# CTU2 – Cytoplasmic tRNA 2-thiolation protein 2 in Gallus gallus

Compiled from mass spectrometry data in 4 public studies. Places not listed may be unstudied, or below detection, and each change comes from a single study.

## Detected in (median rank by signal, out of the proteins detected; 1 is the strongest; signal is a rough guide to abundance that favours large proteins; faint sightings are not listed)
- DT40 cells; rank 780 of 4100 (1 study)
- midbrain; rank 2700 of 5800 (1 study)
- chondrogenic micromass culture; rank 3300 of 5900 (1 study)
- brain; rank 4200 of 6300 (1 study)

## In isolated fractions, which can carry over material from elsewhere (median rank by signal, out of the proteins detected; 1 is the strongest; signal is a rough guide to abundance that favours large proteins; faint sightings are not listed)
- DT40 cells, chromatin; rank 980 of 4200 (1 study)

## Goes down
- day 15 vs day 1 of chondrogenic culture, in chondrogenic micromass cultures from chicken embryonic limb bud chondroprogenitor cells: 3.1x (n=3)
- day 6 vs day 1 of chondrogenic culture, in chondrogenic micromass cultures from chicken embryonic limb bud chondroprogenitor cells: 1.8x (n=3)